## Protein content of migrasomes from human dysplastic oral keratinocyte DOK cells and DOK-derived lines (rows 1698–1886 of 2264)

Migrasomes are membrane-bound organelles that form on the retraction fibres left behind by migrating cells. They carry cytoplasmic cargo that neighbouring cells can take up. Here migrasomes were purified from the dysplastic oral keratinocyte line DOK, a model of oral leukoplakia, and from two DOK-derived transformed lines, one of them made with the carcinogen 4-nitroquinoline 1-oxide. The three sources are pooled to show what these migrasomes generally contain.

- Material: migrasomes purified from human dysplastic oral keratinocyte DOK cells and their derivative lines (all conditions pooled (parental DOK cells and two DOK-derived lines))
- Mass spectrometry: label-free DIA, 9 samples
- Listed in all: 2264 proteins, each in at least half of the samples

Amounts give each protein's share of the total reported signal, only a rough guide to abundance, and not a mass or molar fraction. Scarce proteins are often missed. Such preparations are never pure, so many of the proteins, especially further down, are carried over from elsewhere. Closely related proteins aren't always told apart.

rank	gene	protein id	description	abundance (ppm)	annotated in
1698	TMEM70	Q9BUB7	Transmembrane protein 70, mitochondrial	20	mitochondrion
1699	XRCC6	P12956	X-ray repair cross-complementing protein 6	20	nucleus and chromosome
1700	HNRNPH3	P31942	Heterogeneous nuclear ribonucleoprotein H3	20	nucleus
1701	TAP2	Q03519	Antigen peptide transporter 2	20	endoplasmic reticulum
1702	EIF4H	Q15056	Eukaryotic translation initiation factor 4H	20	cytoplasm and perinuclear region
1703	PSMC6	P62333	26S proteasome regulatory subunit 10B	19	cytoplasm and nucleus
1704	SRPRA	P08240	Signal recognition particle receptor subunit alpha	19	endoplasmic reticulum
1705	ADI1	Q9BV57	Acireductone dioxygenase	19	cytoplasm and nucleus
1706	DHRS4	Q9BTZ2	Dehydrogenase/reductase SDR family member 4	19	peroxisome and nucleus
1707	ENAH	Q8N8S7	Protein enabled homolog	19	cytoplasm and cytoskeleton
1708	NFU1	Q9UMS0	NFU1 iron-sulfur cluster scaffold homolog, mitochondrial	19	mitochondrion and cytoplasm
1709	HPCAL1	P37235	Hippocalcin-like protein 1	19	membrane
1710	RBBP4	Q09028	Histone-binding protein RBBP4	19	nucleus and chromosome
1711	CLTA	P09496	Clathrin light chain A	19	cytoplasmic vesicle membrane and membrane
1712	TMBIM6	P55061	Bax inhibitor 1	19	endoplasmic reticulum
1713	TARS2	Q9BW92	Threonine--tRNA ligase, mitochondrial	19	mitochondrion
1714	CTSA	P10619	Lysosomal protective protein	19	lysosome
1715	UCHL5	Q9Y5K5	Ubiquitin carboxyl-terminal hydrolase isozyme L5	18	cytoplasm and nucleus
1716	AP1M2	Q9Y6Q5	AP-1 complex subunit mu-2	18	Golgi and cytoplasmic vesicle
1717	DAAM1	Q9Y4D1	Disheveled-associated activator of morphogenesis 1	18	cytoplasm and cytoskeleton
1718	GLB1	P16278	Beta-galactosidase	18	lysosome and cytoplasm
1719	XPNPEP1	Q9NQW7	Xaa-Pro aminopeptidase 1	18	cytoplasm and cytosol
1720	NUMB	P49757	Protein numb homolog	18	cell membrane and endosome membrane
1721	STIM1	Q13586	Stromal interaction molecule 1	18	cell membrane and endoplasmic reticulum
1722	SMS	P52788	Spermine synthase	18	
1723	UBE2C	O00762	Ubiquitin-conjugating enzyme E2 C	18	
1724	RAB5B	P61020	Ras-related protein Rab-5B	18	cell membrane and early endosome membrane
1725	ATPAF1	Q5TC12	ATP synthase mitochondrial F1 complex assembly factor 1	18	mitochondrion
1726	UBE2Z	Q9H832	Ubiquitin-conjugating enzyme E2 Z	18	cytoplasm and nucleus
1727	PDCD5	O14737	Programmed cell death protein 5	18	
1728	RGS19	P49795	Regulator of G-protein signaling 19	18	membrane
1729	TMEM41B	Q5BJD5	Transmembrane protein 41B	18	endoplasmic reticulum and endomembrane system
1730	SSB	P05455	Lupus La protein	18	nucleus
1731	LBR	Q14739	Delta(14)-sterol reductase LBR	18	nucleus and endoplasmic reticulum
1732	JPT1	Q9UK76	Jupiter microtubule associated homolog 1	18	nucleus and cytoplasm
1733	FZD6	O60353	Frizzled-6	18	membrane and cell membrane
1734	MCM5	P33992	DNA replication licensing factor MCM5	18	nucleus and chromosome
1735	EPN1	Q9Y6I3	Epsin-1	18	cytoplasm and cell membrane
1736	UBR4	Q5T4S7	E3 ubiquitin-protein ligase UBR4	18	cytoplasm and cytoskeleton
1737	HNRNPR	O43390	Heterogeneous nuclear ribonucleoprotein R	18	nucleus and microsome
1738	SARS2	Q9NP81	Serine--tRNA ligase, mitochondrial	18	mitochondrion
1739	NDUFB7	P17568	NADH dehydrogenase [ubiquinone] 1 beta subcomplex subunit 7	17	mitochondrion
1740	CCNY	Q8ND76	Cyclin-Y	17	cell membrane and nucleus
1741	GALE	Q14376	UDP-glucose 4-epimerase	17	
1742	COPS2	P61201	COP9 signalosome complex subunit 2	17	cytoplasm and nucleus
1743	SLC39A6	Q13433	Zinc transporter ZIP6	17	cell membrane and cell projection
1744	ECSIT	Q9BQ95	Evolutionarily conserved signaling intermediate in Toll pathway, mitochondrial	17	cytoplasm and nucleus
1745	DIABLO	Q9NR28	Diablo IAP-binding mitochondrial protein	17	mitochondrion and cytoplasm
1746	PBDC1	Q9BVG4	Protein PBDC1	17	
1747	HNRNPD	Q14103	Heterogeneous nuclear ribonucleoprotein D0	17	nucleus and cytoplasm
1748	XPOT	O43592	Exportin-T	17	nucleus and cytoplasm
1749	MCCC1	Q96RQ3	Methylcrotonoyl-CoA carboxylase subunit alpha, mitochondrial	17	mitochondrion
1750	HNRNPH1	P31943	Heterogeneous nuclear ribonucleoprotein H	17	nucleus and nucleoplasm
1751	UBQLN1	Q9UMX0	Ubiquilin-1	17	cytoplasm and nucleus
1752	LYRM4	Q9HD34	LYR motif-containing protein 4	17	mitochondrion and nucleus
1753	PSMD14	O00487	26S proteasome non-ATPase regulatory subunit 14	16	
1754	SURF1	Q15526	Surfeit locus protein 1	16	mitochondrion
1755	OGA	O60502	Protein O-GlcNAcase	16	nucleus and cytoplasm
1756	TSPAN14	Q8NG11	Tetraspanin-14	16	cell membrane
1757	GOLM1	Q8NBJ4	Golgi membrane protein 1	16	Golgi
1758	PEX14	O75381	Peroxisomal membrane protein PEX14	16	peroxisome
1759	CUL3	Q13618	Cullin-3	16	nucleus and Golgi
1760	ESYT1	Q9BSJ8	Extended synaptotagmin-1	16	endoplasmic reticulum and cell membrane
1761	UROD	P06132	Uroporphyrinogen decarboxylase	16	cytoplasm and cytosol
1762	CHID1	Q9BWS9	Chitinase domain-containing protein 1	16	secreted and lysosome
1763	DHX15	O43143	ATP-dependent RNA helicase DHX15	16	nucleus and nucleolus
1764	EIF2A	Q9BY44	Eukaryotic translation initiation factor 2A	16	
1765	MYG1	Q9HB07	MYG1 exonuclease	16	nucleus and nucleoplasm
1766	ESD	P10768	S-formylglutathione hydrolase	16	cytoplasm and cytoplasmic vesicle
1767	GALNT7	Q86SF2	N-acetylgalactosaminyltransferase 7	16	Golgi
1768	HNRNPM	P52272	Heterogeneous nuclear ribonucleoprotein M	16	nucleus and nucleolus
1769	CSRP1	P21291	Cysteine and glycine-rich protein 1	16	nucleus
1770	ARCN1	P48444	Coatomer subunit delta	15	cytoplasm and Golgi
1771	BLVRB	P30043	Flavin reductase (NADPH)	15	cytoplasm
1772	PREP	P48147	Prolyl endopeptidase	15	cytoplasm
1773	MGST3	O14880	Glutathione S-transferase 3, mitochondrial	15	mitochondrion
1774	LAMTOR1	Q6IAA8	Ragulator complex protein LAMTOR1	15	lysosome and late endosome membrane
1775	TRIM16	O95361	Tripartite motif-containing protein 16	15	cytoplasm
1776	EFTUD2	Q15029	116 kDa U5 small nuclear ribonucleoprotein component	15	nucleus
1777	ATP13A1	Q9HD20	Endoplasmic reticulum transmembrane helix translocase	15	endoplasmic reticulum
1778	SARG	Q9BW04	Specifically androgen-regulated gene protein	15	cytoplasm
1779	AK1	P00568	Adenylate kinase isoenzyme 1	15	cytoplasm
1780	STK10	O94804	Serine/threonine-protein kinase 10	15	cell membrane
1781	MT-ND5	P03915	NADH-ubiquinone oxidoreductase chain 5	15	mitochondrion
1782	PPP1CC	P36873	Serine/threonine-protein phosphatase PP1-gamma catalytic subunit	15	cytoplasm and nucleus
1783	TRIP6	Q15654	Thyroid receptor-interacting protein 6	15	cytoplasm and cytoskeleton
1784	RNF149	Q8NC42	E3 ubiquitin-protein ligase RNF149	15	membrane
1785	PTP4A1	Q93096	Protein tyrosine phosphatase type IVA 1	15	cell membrane and early endosome
1786	FASTKD5	Q7L8L6	FAST kinase domain-containing protein 5, mitochondrial	14	mitochondrion
1787	RHOBTB3	O94955	Rho-related BTB domain-containing protein 3	14	Golgi
1788	ADSS2	P30520	Adenylosuccinate synthetase isozyme 2	14	cytoplasm and mitochondrion
1789	GPX4	P36969	Phospholipid hydroperoxide glutathione peroxidase GPX4	14	mitochondrion and cytoplasm
1790	C4A	P0C0L4	Complement C4-A	14	secreted and synapse
1791	CXADR	P78310	Coxsackievirus and adenovirus receptor	14	cell membrane and basolateral cell membrane
1792	RPS23	P62266	Small ribosomal subunit protein uS12	14	cytoplasm and cytosol
1793	LACTB2	Q53H82	Endoribonuclease LACTB2	14	mitochondrion
1794	PCDH7	O60245	Protocadherin-7	14	cell membrane
1795	BCAM	P50895	Basal cell adhesion molecule	14	cell membrane
1796	SERINC5	Q86VE9	Serine incorporator 5	14	cell membrane and cytoplasm
1797	NAPRT	Q6XQN6	Nicotinate phosphoribosyltransferase	14	cytoplasm and cytosol
1798	PRCP	P42785	Lysosomal Pro-X carboxypeptidase	14	lysosome
1799	PITPNA	Q00169	Phosphatidylinositol transfer protein alpha isoform	13	cytoplasm and nucleus
1800	GET3	O43681	ATPase GET3	13	cytoplasm and endoplasmic reticulum
1801	PPP2R5D	Q14738	Serine/threonine-protein phosphatase 2A 56 kDa regulatory subunit delta isoform	13	cytoplasm and nucleus
1802	PPP6C	O00743	Serine/threonine-protein phosphatase 6 catalytic subunit	13	mitochondrion and cytoplasm
1803	TAP1	Q03518	Antigen peptide transporter 1	13	endoplasmic reticulum
1804	LAMB1	P07942	Laminin subunit beta-1	13	secreted and extracellular space
1805	CHMP4A	Q9BY43	Charged multivesicular body protein 4a	13	cytoplasmic vesicle membrane and late endosome membrane
1806	EIF2B1	Q14232	Translation initiation factor eIF2B subunit alpha	13	cytoplasm and cytosol
1807	SUN2	Q9UH99	SUN domain-containing protein 2	13	nucleus and endosome membrane
1808	TOM1L1	O75674	TOM1-like protein 1	13	Golgi and endosome membrane
1809	KGD4	P82909	Alpha-ketoglutarate dehydrogenase component 4	13	mitochondrion
1810	NDUFAF4	Q9P032	NADH dehydrogenase [ubiquinone] 1 alpha subcomplex assembly factor 4	13	mitochondrion and membrane
1811	MBOAT2	Q6ZWT7	Membrane-bound glycerophospholipid O-acyltransferase 2	13	endoplasmic reticulum
1812	PSMD4	P55036	26S proteasome non-ATPase regulatory subunit 4	13	
1813	PPP6R1	Q9UPN7	Serine/threonine-protein phosphatase 6 regulatory subunit 1	13	cytoplasm
1814	ACSF2	Q96CM8	Medium-chain acyl-CoA ligase ACSF2, mitochondrial	13	mitochondrion
1815	CIAPIN1	Q6FI81	Anamorsin	13	cytoplasm and nucleus
1816	ANXA6	P08133	Annexin A6	13	cytoplasm and melanosome
1817	CD99	P14209	CD99 antigen	13	membrane
1818	SUPV3L1	Q8IYB8	ATP-dependent RNA helicase SUPV3L1, mitochondrial	12	nucleus and mitochondrion
1819	PEX11B	O96011	Peroxisomal membrane protein 11B	12	peroxisome
1820	ATRN	O75882	Attractin	12	cell membrane and secreted
1821	BLVRA	P53004	Biliverdin reductase A	12	cytoplasm and cytosol
1822	COPE	O14579	Coatomer subunit epsilon	12	cytoplasm and Golgi
1823	PRPS1	P60891	Ribose-phosphate pyrophosphokinase 1	12	
1824	AKAP12	Q02952	A-kinase anchor protein 12	12	cytoplasm and cell cortex
1825	CHMP1B	Q7LBR1	Charged multivesicular body protein 1b	12	cytoplasm and cytosol
1826	HGS	O14964	Hepatocyte growth factor-regulated tyrosine kinase substrate	12	cytoplasm and early endosome membrane
1827	P3H1	Q32P28	Prolyl 3-hydroxylase 1	12	endoplasmic reticulum and secreted
1828	S100A7	P31151	Protein S100-A7	12	cytoplasm and secreted
1829	PYCR3	Q53H96	Pyrroline-5-carboxylate reductase 3	12	cytoplasm
1830	EFR3A	Q14156	Protein EFR3 homolog A	12	cell membrane and cytoplasm
1831	B4GALT4	O60513	Beta-1,4-galactosyltransferase 4	12	Golgi and secreted
1832	SLC5A6	Q9Y289	Sodium-dependent multivitamin transporter	12	cell membrane and apical cell membrane
1833	CLUH	O75153	Clustered mitochondria protein homolog	12	cytoplasm and cytoplasmic granule
1834	HARS1	P12081	Histidine--tRNA ligase, cytoplasmic	12	cytoplasm
1835	AASDHPPT	Q9NRN7	L-aminoadipate-semialdehyde dehydrogenase-phosphopantetheinyl transferase	12	cytoplasm and cytosol
1836	JAG1	P78504	Protein jagged-1	12	membrane and cell membrane
1837	NUBPL	Q8TB37	Iron-sulfur cluster transfer protein NUBPL	12	mitochondrion
1838	HSPA13	P48723	Heat shock 70 kDa protein 13	12	microsome and endoplasmic reticulum
1839	TRAM1	Q15629	Translocating chain-associated membrane protein 1	12	endoplasmic reticulum
1840	SLC7A11	Q9UPY5	Cystine/glutamate transporter	12	cell membrane and cell projection
1841	TMOD3	Q9NYL9	Tropomodulin-3	12	cytoplasm and cytoskeleton
1842	PPP2R5C	Q13362	Serine/threonine-protein phosphatase 2A 56 kDa regulatory subunit gamma isoform	11	nucleus and chromosome
1843	RIC8A	Q9NPQ8	Chaperone Ric-8A	11	cytoplasm and cell cortex
1844	ACP2	P11117	Lysosomal acid phosphatase	11	lysosome
1845	SPTLC2	O15270	Serine palmitoyltransferase 2	11	endoplasmic reticulum
1846	CCNYL1	Q8N7R7	Cyclin-Y-like protein 1	11	cell membrane
1847	SERPINB6	P35237	Serpin B6	11	cytoplasm
1848	ATXN10	Q9UBB4	Ataxin-10	11	cytoplasm and perinuclear region
1849	KDSR	Q06136	3-ketodihydrosphingosine reductase	11	endoplasmic reticulum
1850	SNRPB/SNRPN	P14678	Small nuclear ribonucleoprotein-associated proteins B and B'	11	cytoplasm and cytosol
1851	FRMD6	Q96NE9	FERM domain-containing protein 6	11	cytoplasm and cell membrane
1852	CASP3	P42574	Caspase-3	11	cytoplasm
1853	MRPL21	Q7Z2W9	Large ribosomal subunit protein bL21m	11	mitochondrion
1854	EIF3G	O75821	Eukaryotic translation initiation factor 3 subunit G	11	cytoplasm and nucleus
1855	NECTIN2	Q92692	Nectin-2	11	cell membrane
1856	COPS3	Q9UNS2	COP9 signalosome complex subunit 3	11	cytoplasm and nucleus
1857	UQCC1	Q9NVA1	Ubiquinol-cytochrome c reductase complex assembly factor 1	11	mitochondrion and cytoplasmic vesicle
1858	EIF3K	Q9UBQ5	Eukaryotic translation initiation factor 3 subunit K	11	nucleus and cytoplasm
1859	NDUFV3	P56181	NADH dehydrogenase [ubiquinone] flavoprotein 3, mitochondrial	11	mitochondrion
1860	IDI1	Q13907	Isopentenyl-diphosphate Delta-isomerase 1	11	peroxisome
1861	SGTA	O43765	Small glutamine-rich tetratricopeptide repeat-containing protein alpha	11	cytoplasm and nucleus
1862	PTPRA	P18433	Receptor-type tyrosine-protein phosphatase alpha	11	cell membrane and cell junction
1863	PLD2	O14939	Phospholipase D2	11	cell membrane
1864	TOMM34	Q15785	Mitochondrial import receptor subunit TOM34	11	cytoplasm and mitochondrion
1865	EPS8	Q12929	Epidermal growth factor receptor kinase substrate 8	10	cytoplasm and cell cortex
1866	TIGAR	Q9NQ88	Fructose-2,6-bisphosphatase TIGAR	10	cytoplasm and nucleus
1867	TIMM23	O14925	Mitochondrial import inner membrane translocase subunit Tim23	10	mitochondrion
1868	ICAM1	P05362	Intercellular adhesion molecule 1	10	membrane
1869	NCS1	P62166	Neuronal calcium sensor 1	10	Golgi and postsynaptic density
1870	SCAMP3	O14828	Secretory carrier-associated membrane protein 3	10	membrane
1871	GBF1	Q92538	Golgi-specific brefeldin A-resistance guanine nucleotide exchange factor 1	10	Golgi and endoplasmic reticulum
1872	BCAR1	P56945	Breast cancer anti-estrogen resistance protein 1	10	cell junction and focal adhesion
1873	LRRC8C	Q8TDW0	Volume-regulated anion channel subunit LRRC8C	10	cell membrane and endoplasmic reticulum
1874	SMAD3	P84022	Mothers against decapentaplegic homolog 3	10	cytoplasm and nucleus
1875	KIRREL1	Q96J84	Kin of IRRE-like protein 1	10	cell membrane
1876	BUB3	O43684	Mitotic checkpoint protein BUB3	10	nucleus and chromosome
1877	TRIP10	Q15642	Cdc42-interacting protein 4	10	cytoplasm and cytoskeleton
1878	IGF1R	P08069	Insulin-like growth factor 1 receptor	10	cell membrane
1879	PAIP1	Q9H074	Polyadenylate-binding protein-interacting protein 1	10	cytoplasm
1880	PRPF19	Q9UMS4	Pre-mRNA-processing factor 19	10	nucleus and nucleoplasm
1881	MCTS1	Q9ULC4	Malignant T-cell-amplified sequence 1	9.9	cytoplasm
1882	PPAT	Q06203	Amidophosphoribosyltransferase	9.9	
1883	BAIAP2L1	Q9UHR4	BAR/IMD domain-containing adapter protein 2-like 1	9.7	cytoplasm and cytoskeleton
1884	AP1G1	O43747	AP-1 complex subunit gamma-1	9.7	Golgi and cytoplasmic vesicle
1885	DNAJC11	Q9NVH1	DnaJ homolog subfamily C member 11	9.7	mitochondrion
1886	TSNAX	Q99598	Translin-associated protein X	9.6	cytoplasm and perinuclear region